== Rattus norvegicus Ripk3, Receptor-interacting serine/threonine-protein kinase 3 [Q9Z2P5] ==

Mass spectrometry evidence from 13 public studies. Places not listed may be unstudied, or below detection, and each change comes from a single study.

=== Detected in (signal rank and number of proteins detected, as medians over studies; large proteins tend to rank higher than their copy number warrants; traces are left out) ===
  NR8383 cells	no. 740 of 3700 (2 studies, 700 to 770)
  astrocytes	no. 1300 of 3700 (1 study)
  NR8383 macrophages	no. 780 of 1300 (1 study)
  spleen	no. 1600 of 2600 (1 study)
  thymus	no. 2400 of 3800 (1 study)
  cultured neuronal cells	no. 3300 of 6300 (1 study)
  cardiomyocytes	no. 3600 of 5500 (1 study)

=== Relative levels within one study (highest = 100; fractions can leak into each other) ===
  tumor cell spheroids 100, microvascular fragment spheroids 43, angiotumoroids 41

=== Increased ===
  colonic epithelial cells isolated from male Wistar Munich rats; bile acid diet (1% w/w, 10 days) vs control diet: 1.4x (n=5)
  lung tissue of rats; 6 h after oleic acid vs before treatment: 1.6x (n=3)
  lung tissue of rats; 24 h after oleic acid vs before treatment: 1.9x (n=3)
  rat PC12 cells (total cell lysate); ATG5 knockout vs wild type: 1.8x (n=3)

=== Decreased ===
  angiotumoroids of primary rat breast tumor cells co-cultured with adipose-derived microvascular fragments in low-attachment culture vs spheroids of primary rat breast tumor cells grown in low-attachment culture; angiotumoroid (tumor cells plus microvascular fragments) vs tumor cell spheroid: 2.4x (n=4)
  membrane-enriched fraction of rat L6 myoblast cell line differentiated into myotubes; 7-day myotubes vs undifferentiated myoblasts: 1.4x (n=3)